NADH dehydrogenase [ubiquinone] 1 beta subcomplex subunit 6 (ndufb6) in Danio rerio

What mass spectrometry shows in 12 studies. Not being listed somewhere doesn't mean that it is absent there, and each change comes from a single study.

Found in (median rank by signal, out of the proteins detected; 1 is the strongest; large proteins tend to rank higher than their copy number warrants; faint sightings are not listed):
ventricle  no. 230 of 5000 (1 study)
atrium  no. 300 of 5300 (1 study)
heart atrium  no. 200 of 830 (1 study)
liver  no. 570 of 5200 (1 study)
heart  no. 350 of 1200 (1 study)
larval trunk  no. 870 of 5700 (1 study)
medulla oblongata  no. 300 of 580 (1 study)
telencephalon  no. 360 of 700 (1 study)
tectum and habenula  no. 430 of 720 (1 study)
eye  no. 990 of 2700 (1 study)
larva  no. 750 of 1300 (1 study)
endothelial cells  no. 1200 of 2000 (1 study)
sperm  no. 1900 of 4700 (1 study)
PAC2 cells  no. 3900 of 6400 (1 study)

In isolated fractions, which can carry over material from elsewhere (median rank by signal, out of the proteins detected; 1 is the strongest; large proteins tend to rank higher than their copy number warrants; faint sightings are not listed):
skeletal muscle, mitochondria  no. 270 of 1100 (1 study)